Title: Two-component response regulator NarL (narL), Pseudomonas aeruginosa [Q9HXD3]

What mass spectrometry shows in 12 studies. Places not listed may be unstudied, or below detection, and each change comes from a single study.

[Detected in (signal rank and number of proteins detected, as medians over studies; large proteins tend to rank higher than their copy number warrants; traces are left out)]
  cultured cells  rank 1800 of 3300 (9 studies, middle half 1400 to 1900)
  cultured cells (Pseudomonas aeruginosa with Pseudomonas phage WCHPA-P1)  rank 1900 of 3400 (1 study)
  cultured cells (Pseudomonas aeruginosa with Pseudomonas phage phiKZ)  rank 2000 of 3000 (2 studies, 1600 to 2300)

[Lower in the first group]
  piperacillin (4 h) vs untreated 4 h control — Pseudomonas aeruginosa clinical isolate LESB58 grown in cation-adjusted Mueller-Hinton broth — 1.9× (n=4)
  nutrient-replete growth vs 48 h nitrogen starvation — Pseudomonas aeruginosa UCBPP-PA14 cells in MOPS minimal medium — 2.3× (n=4)